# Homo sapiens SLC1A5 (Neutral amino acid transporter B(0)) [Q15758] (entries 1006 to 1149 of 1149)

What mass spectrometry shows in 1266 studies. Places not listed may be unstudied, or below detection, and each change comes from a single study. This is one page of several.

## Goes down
day 14 of neuronal differentiation vs undifferentiated iPSCs — human KOLF2.1J iPSCs differentiated into neurons in culture — 4.1× (n=5); this study has 2 more such comparisons
day 1 vs day 0 of doxycycline-induced NGN3 differentiation — human NGN3-inducible iPSC-derived neurons (NGN3m line) differentiated in culture — 1.8× (n=3)
day 3 vs day 0 of doxycycline-induced NGN3 differentiation — human NGN3-inducible iPSC-derived neurons (NGN3m line) differentiated in culture — 2.6× (n=3)
day 5 vs day 0 of doxycycline-induced NGN3 differentiation — human NGN3-inducible iPSC-derived neurons (NGN3m line) differentiated in culture — 2× (n=3)
HSV-1 (MOI 0.1, 5 days) vs mock infection — human iPSC-derived (KOLF2.1J) neurons differentiated for 21 days — 1.6× (n=3)
HSV-1 (MOI 1, 5 days) vs mock infection — human iPSC-derived (KOLF2.1J) neurons differentiated for 21 days — 3.2× (n=3)
day 4 of differentiation vs day 0 iPSCs — human Ff-I01 iPSCs differentiated into hepatocyte-like cells in 2D culture — 2.5× (n=2)
day 7 of differentiation vs day 0 iPSCs — human Ff-I01 iPSCs differentiated into hepatocyte-like cells in 2D culture — 2.6× (n=3)
day 9 of differentiation vs day 0 iPSCs — human Ff-I01 iPSCs differentiated into hepatocyte-like cells in 2D culture — 4.7× (n=3)
day 11 of differentiation vs day 0 iPSCs — human Ff-I01 iPSCs differentiated into hepatocyte-like cells in 2D culture — 9× (n=3); this study has 3 more such comparisons
apical-out suspension culture vs Matrigel culture, both in differentiation medium for 6 days — human jejunal enteroids derived from adult stem cells — 8.4× (n=4)
chronic BRAF-inhibitor resistant vs parental, both DMSO-treated — human K029A melanoma cells — 1.6× (n=3)
differentiation day 1 (24 h) vs proliferating myoblasts (day -1) — immortalized human KM155C25 skeletal muscle satellite cells — 1.8× (n=3)
differentiation day 2 (48 h) vs proliferating myoblasts (day -1) — immortalized human KM155C25 skeletal muscle satellite cells — 2× (n=3)
differentiation day 3 (72 h) vs proliferating myoblasts (day -1) — immortalized human KM155C25 skeletal muscle satellite cells — 2.1× (n=3)
differentiation day 4 (96 h) vs proliferating myoblasts (day -1) — immortalized human KM155C25 skeletal muscle satellite cells — 1.7× (n=3)
hepatocellular carcinoma vs intrahepatic cholangiocarcinoma on normal liver — fresh-frozen tumour tissue from patients with liver or bile duct cancers — 7.5× (n=6)
LNCaP prostate cancer cells vs benign RWPE-1 cells, both in MEM — human LNCaP prostate cancer cells vs human RWPE-1 benign prostate epithelial cells — 2.1× (n=3)
day 15 of differentiation vs day 0, wild type — human LUHMES cells differentiated towards neurons in culture — 8.1× (n=3)
CL1-5 cell line vs CL1-0 cell line — membrane proteins from human lung adenocarcinoma cell lines — 4.1× (n=3)
TGF-β1 (10 days) vs untreated — human MCF10A cells — 1.4× (n=2)
miR-200c knockout vs wild type, both treated with 5 µM doxorubicin for 6 h — human MCF7 breast cancer cells — 1.6× (n=3)
palbociclib (7 days) vs DMSO, in serum-containing medium — human MDA-MB-231 breast cancer cells — 1.6× (n=2)
palbociclib (7 days) vs DMSO, serum-free medium for the last 24 h — human MDA-MB-231 breast cancer cells — 1.5× (n=3)
radioresistant vs parental (radiosensitive) — human MDA-MB-231 triple-negative breast cancer cells — 2× (n=3)
doxycycline-induced EWSR1-FLI1 knockdown vs untreated — human MHH-ES-1 Ewing sarcoma cells with doxycycline-inducible EWSR1-FLI1 shRNA — 1.9× (n=3)
dexamethasone plus spironolactone 10 µM vs solvent control — human MM1.S multiple myeloma cells — 1.6× (n=4)
NPC1 knockout vs wild type — human MNT-1 melanoma cells — 3.1× (n=3)
PMA (96 h) vs untreated — human MO3.13 oligodendroglial cell line — 1.9× (n=3)
PMA vs untreated — human MO3.13 oligodendroglial cell line — 1.8× (n=3)
100 nM crenolanib vs DMSO control — human MOLM-14 acute myeloid leukemia cells — 2× (n=3)
crenolanib plus HPI-1 combination vs DMSO control — human MOLM-14 acute myeloid leukemia cells — 2.1× (n=3)
100 nM crenolanib vs DMSO control — extracellular vesicles secreted by human MOLM-14 acute myeloid leukemia cells — 2.2× (n=3)
10 nM crenolanib plus 50 nM HPI-1 vs DMSO control — extracellular vesicles secreted by human MOLM-14 acute myeloid leukemia cells — 2× (n=3)
IGF1 supplementation vs none, day 9 of differentiation — primary human myotubes differentiated in culture from skeletal muscle myoblasts in serum-free medium — 1.5× (n=4)
ALKAL2 with lorlatinib vs ALKAL2 alone, 24 h — human NB1 neuroblastoma cells — 1.3× (n=2)
ONECUT2 induction with doxycycline vs uninduced — human NCI-H510 small cell lung cancer cells with doxycycline-inducible ONECUT2 — 1.7× (n=4)
neural progenitor cells vs pluripotent stem cells — neural progenitor cells differentiated from human induced pluripotent stem cells vs human induced pluripotent stem cells — 2.8× (n=6)
day 21 neural stem cells vs day 0 iPSCs — 3D neural stem cell spheroids derived from human SBAD2 iPSCs by neural induction vs human SBAD2 induced pluripotent stem cells — 6.9× (n=5)
crenolanib vs PDGFB — conditioned medium of human pancreatic stellate cells — 3× (n=3)
500 nM brequinar (7 days) vs DMSO — human PaTu-8902 pancreatic cancer cells — 1.5× (n=3)
5 uM brequinar (7 days) vs DMSO — human PaTu-8902 pancreatic cancer cells — 1.7× (n=3)
PC3 prostate cancer cells vs benign RWPE-1 cells, both in MEM — human PC3 prostate cancer cells vs human RWPE-1 benign prostate epithelial cells — 3.1× (n=3)
doxycycline-induced EWSR1-FLI1 knockdown vs untreated — human POE Ewing sarcoma cells with doxycycline-inducible EWSR1-FLI1 shRNA — 2× (n=3)
STAU1 knockdown vs control — human RD embryonal rhabdomyosarcoma cells — 2.2× (n=3)
doxycycline-induced EWSR1-FLI1 knockdown vs untreated — human RD-ES Ewing sarcoma cells with doxycycline-inducible EWSR1-FLI1 shRNA — 1.6× (n=3)
day 3 vs day 0 of neuronal induction, 2D culture — human ReNcell neural stem cells differentiated into neurons — 2.6× (n=2)
day 8 vs day 0 of neuronal induction, 2D culture — human ReNcell neural stem cells differentiated into neurons — 4.9× (n=2)
day 18 vs day 0 of neuronal induction, 2D culture — human ReNcell neural stem cells differentiated into neurons — 4.6× (n=2)
day 3 vs day 0 of neuronal induction, 3D culture — human ReNcell neural stem cells differentiated into neurons — 1.4× (n=2)
palbociclib 6 days vs 2 days — human RPE1 cells arrested in G1 with palbociclib — 1.6× (n=3)
retinoic acid (7 days) vs vehicle — human SH-SY5Y neuroblastoma cells — quantified only in vehicle 7 d (n=3)
differentiated vs undifferentiated, wild type — human SH-SY5Y neuroblastoma cells — 6.7× (n=3)
3D culture vs 2D culture — human SK-HEP-1 hepatocellular carcinoma cells — 2.1× (n=4)
4 days vs 0 min of differentiation — human pluripotent stem cells differentiating into cerebral organoids — 1.5× (n=4)
8 days vs 0 min of differentiation — human pluripotent stem cells differentiating into cerebral organoids — 1.6× (n=4)
oxaliplatin vs untreated, both with OGT knockdown — human SW620 colorectal cancer cells — 1.8× (n=3)
SW620 vs SW480 cells — human SW620 colorectal adenocarcinoma cells vs human SW480 colorectal adenocarcinoma cells — 1.6× (n=3)
doxycycline-induced EWSR1-FLI1 knockdown vs untreated — human TC-32 Ewing sarcoma cells with doxycycline-inducible EWSR1-FLI1 shRNA — 1.5× (n=3)
PMA (24 h) vs untreated — human wild-type THP-1 cells — 1.5× (n=4)
PMA (24 h) vs untreated, in CAPN2 knockout cells — human CAPN2-knockout THP-1 cells — 2.3× (n=4)
PMA-differentiated M0 macrophages vs undifferentiated THP-1 monocytes — PMA-differentiated human THP-1 macrophages vs human THP-1 cells — 1.8× (n=3)
prostratin vs untreated — human U1 promonocytic cells latently infected with HIV-1 — 1.7× (n=3)
DON vs untreated — human U1 promonocytic cells latently infected with HIV-1 — 1.5× (n=3)
DON plus prostratin vs untreated — human U1 promonocytic cells latently infected with HIV-1 — 1.7× (n=3)
prostratin vs untreated — human U937 promonocytic cells — 2.1× (n=3)
DON vs untreated — human U937 promonocytic cells — 1.4× (n=3)
DON plus prostratin vs untreated — human U937 promonocytic cells — 2.2× (n=3)
TBXT-inhibiting DARPin D4 vs control DARPin E3_5, both with IGFBP3 knockout — human UM-Chor1 chordoma cells expressing Cas9 — 1.7× (n=3)
TA shRNA knockdown vs no knockdown, both with doxycycline for 9 days — human WaGa Merkel cell carcinoma cells — 2.4× (n=3)
TA shRNA knockdown vs wild type (10 days) — human WaGa Merkel cell carcinoma cells — 1.7× (n=3)

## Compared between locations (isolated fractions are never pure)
primary adipocytes vs stromal vascular fraction — Homo sapiens — 2.2× higher (n=7)
P1 subpopulation vs unfractionated bulk sEVs — Homo sapiens cardiac progenitor cells extracellular vesicles — 3.1× higher (n=4)
P1 vs P2 subpopulation — small extracellular vesicles from human cardiac progenitor cell cultures, SEC-separated — 2.3× higher (n=4)
membrane/organelle fraction vs cytosol, resting cells — Homo sapiens CD4+ T cells — 3× higher (n=3)
nucleus vs cytoplasm in mock-infected cells — Homo sapiens cultured cells — 14× lower (n=4)
exomeres vs extracellular vesicle pellet, 2D culture — conditioned medium of human DiFi colorectal cancer cells — 7× lower (n=3)
supermeres vs extracellular vesicle pellet, 2D culture — conditioned medium of human DiFi colorectal cancer cells — quantified only in EV pellet 2D (n=3)
exomeres vs extracellular vesicle pellet, 3D culture — conditioned medium of human DiFi colorectal cancer cells — 6.7× lower (n=3)
supermeres vs extracellular vesicle pellet, 3D culture — conditioned medium of human DiFi colorectal cancer cells — quantified only in EV pellet 3D (n=3)
non-vesicular fraction vs small EVs — conditioned medium of human DiFi colorectal cancer cells grown in a 3D hollow-fiber bioreactor — 13× lower (n=4)
FOXJ1-positive vs FOXJ1-negative epithelium — laser-microdissected epithelial cells from human fallopian tube lesions and high-grade serous carcinoma — 2.2× lower (n=25)
nuclear vs cytoplasmic fraction, mock-infected — Homo sapiens foreskin fibroblasts — 3.8× higher (n=3)
plasma membrane vs crude membrane in HBMEC/ciB cells — Homo sapiens HBMEC/ciB cells — 1.7× higher (n=3)
plasma membrane vs crude membrane in hCMEC/D3 cells — Homo sapiens hCMEC/D3 cells — 1.9× higher (n=3)
immortalized HCMEC/D3 cells vs primary HBMVEC — Homo sapiens — 1.9× lower (n=3)
plasma membrane vs whole cell lysate — Homo sapiens HEK293 cells — 11× higher (n=3)
nuclear fraction vs cytoplasmic fraction — Homo sapiens HEK293F cells — 2.1× lower (n=4)
hepatic stellate cells vs hepatocytes — Homo sapiens — quantified only in Stellate cells (n=3)
HT-29 cells vs iPSCs — Homo sapiens — 1.7× higher (n=3)
HUVECs vs iPSCs — Homo sapiens — 4.1× lower (n=3)
30,000 g pellet vs 10,000 g pellet — extracellular vesicles from conditioned medium of human Jurkat cells — 1.5× higher (n=3)
100,000 g pellet vs 10,000 g pellet — extracellular vesicles from conditioned medium of human Jurkat cells — 2× higher (n=3)
KURAMOCHI vs CAOV3 cells — Homo sapiens — 1.6× lower (n=6)
MDA-MB-231 exosomes vs MCF7 exosomes — Homo sapiens extracellular vesicles — 2.3× lower (n=4)
MDA-MB-453 exosomes vs MCF7 exosomes — Homo sapiens extracellular vesicles — 2.1× lower (n=4)
extracellular vesicle fraction vs soluble factor fraction — serum-free conditioned medium of human MRC5 lung fibroblasts — 210× higher (n=5)
nucleus vs whole cell input — human neural stem cells — 1.9× higher (n=4)
nucleus vs cytosol — human neural stem cells — 3× higher (n=4)
ductal organoids vs exocrine tissue — Homo sapiens — 5.2× higher (n=2)
islets vs exocrine tissue, non-pregnant — Homo sapiens — 3.9× lower (n=6)
RS4;11 B-ALL cells vs EBV B lymphoblastoid cells — Homo sapiens cell surface — 4× higher (n=3)
small extracellular vesicles vs cell lysate — human SW480 colorectal cancer cells — 34× higher (n=3)
large extracellular vesicles vs cell lysate — human SW480 colorectal cancer cells — 31× higher (n=3)
small membrane-bound remnants vs cell lysate — human SW480 colorectal cancer cells — 13× higher (n=3)
small extracellular vesicles vs cell lysate — human SW620 colorectal cancer cells — 11× higher (n=3)
large extracellular vesicles vs cell lysate — human SW620 colorectal cancer cells — 9.4× higher (n=3)
small membrane-bound remnants vs cell lysate — human SW620 colorectal cancer cells — 4.6× higher (n=3)
fibroblast-like synoviocytes vs mesenchymal stromal cells — Homo sapiens — 2.5× lower (n=5)
extracellular vesicles vs whole cell lysate — Homo sapiens trophectoderm stem cells — 16× higher (n=6)
whole adipose tissue vs stromal vascular fraction — Homo sapiens — 1.8× higher (n=7)

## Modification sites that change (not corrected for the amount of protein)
S491 phosphorylation (Q15758): 10% serum (10 min) vs untreated — human HaCaT cells — 800× higher (n=4)
S491 phosphorylation (Q15758): 10% serum (10 min) vs untreated — human ML-1 cells — 5.5× higher (n=4)
S493 phosphorylation (Q15758): MRTX1257 (72 h) vs DMSO — human NCI-H358 lung cancer cells — 1.6× lower (n=4)
S493 phosphorylation (Q15758): copanlisib plus subasumstat (24 h) vs vehicle control (24 h) — human pancreatic ductal adenocarcinoma cells — 1.7× lower (n=3)
S493 phosphorylation (Q15758): LB-100 (4 µM, 12 h) vs untreated — human SW-480 colorectal adenocarcinoma cells — 1.8× lower (n=4)
S493 phosphorylation (Q15758): MRTX1257 (72 h) vs DMSO — human SW837 colorectal cancer cells — 1.5× lower (n=4)
S503 phosphorylation (Q15758): activation for 6 h vs unstimulated — human Jurkat T cells — 3.8× lower (n=3)
S503 phosphorylation (Q15758): activation for 18 h vs unstimulated — human Jurkat T cells — 9× lower (n=3)
S535 phosphorylation (Q15758): 30 min anti-IgM stimulation vs unstimulated, both with DMSO solvent — human BL-2 Burkitt lymphoma cells — 1.4× lower (n=2)
S535 phosphorylation (Q15758): MRTX1257 (72 h) vs DMSO — human NCI-H358 lung cancer cells — 2× lower (n=4)
S535 phosphorylation (Q15758): Salmonella infection (30 min) vs uninfected — human HCT116 cells — 2.3× lower (n=3)
S535 phosphorylation (Q15758): Salmonella infection for 2 h vs 30 min — human HCT116 cells — 1.7× higher (n=3)
S535 phosphorylation (Q15758): MRTX1257 (24 h) vs DMSO — human MIA PaCa-2 pancreatic cancer cells — 1.5× lower (n=4)
S535 phosphorylation (Q15758): cisplatin for 24 h vs untreated, V5-CT45 cells — human OVCAR5 ovarian cancer cells — 2.3× lower (n=4)
S535 phosphorylation (Q15758): DYRK1A(WT)-SFB overexpression vs parental — human RPE-1 retinal pigment epithelial cells — 1.5× higher (n=4)
S535 phosphorylation (Q15758): kinase-dead DYRK1A(K188R)-SFB vs wild-type DYRK1A-SFB overexpression — human RPE-1 retinal pigment epithelial cells — 1.6× lower (n=4)
S535 phosphorylation (Q15758): 4 days vs 0 min of differentiation — human pluripotent stem cells differentiating into cerebral organoids — 1.6× lower (n=4)
S535 phosphorylation (Q15758): 8 days vs 0 min of differentiation — human pluripotent stem cells differentiating into cerebral organoids — 1.7× lower (n=4)
S539 phosphorylation (Q15758): SARS-CoV-2 infection (24 h) vs mock — human A549-ACE2 cells — 2.5× higher (n=3)
S539 phosphorylation (Q15758): glucagon vs vehicle — human hepatocellular carcinoma cells, phosphopeptide-enriched — quantified only in glucagon (n=4)
S539 phosphorylation (Q15758): 500 nM HSND80 (24 h) vs DMSO — human MDA-MB-231 breast cancer cells — 2.3× higher (n=4)
S539 phosphorylation (Q15758): cisplatin for 24 h vs untreated, V5 control cells — human OVCAR5 ovarian cancer cells — 4.2× lower (n=4)
S539 phosphorylation (Q15758): USP7 inhibitor (4 h) vs untreated — human retinal pigment epithelial cells — 1.3× higher (n=2)
S539 phosphorylation (Q15758): okadaic acid vs untreated — human retinal pigment epithelial cells — 2.1× higher (n=3)
S539 phosphorylation (Q15758): 8 days vs 0 min of differentiation — human pluripotent stem cells differentiating into cerebral organoids — 1.6× lower (n=4)
S9 phosphorylation (Q15758): MRTX1257 (24 h) vs DMSO — human NCI-H358 lung cancer cells — 1.9× lower (n=4)
S9 phosphorylation (Q15758): lapatinib (24 h) vs DMSO — human OE19 oesophageal adenocarcinoma cells — 3.5× lower (n=3)
S9 phosphorylation (Q15758): cisplatin for 24 h vs untreated, V5-CT45 cells — human OVCAR5 ovarian cancer cells — 4.7× lower (n=4)
S9 phosphorylation (Q15758): USP7 inhibitor (2 h) vs untreated — human retinal pigment epithelial cells — 1.7× higher (n=3)
S9 phosphorylation (Q15758): USP7 inhibitor (4 h) vs untreated — human retinal pigment epithelial cells — 1.7× higher (n=2)
Y524 tyrosine phosphorylation (Q15758): CSK inhibitor (120 min) vs DMSO — human HBL1 B-cell lymphoma cells — 2.3× lower (n=3)
Y524 tyrosine phosphorylation (Q15758): CSK inhibitor (15 min) vs DMSO — human TMD8 B-cell lymphoma cells — 1.7× higher (n=3)
Y524 tyrosine phosphorylation (Q15758): CSK inhibitor (120 min) vs DMSO — human TMD8 B-cell lymphoma cells — 2.6× higher (n=3)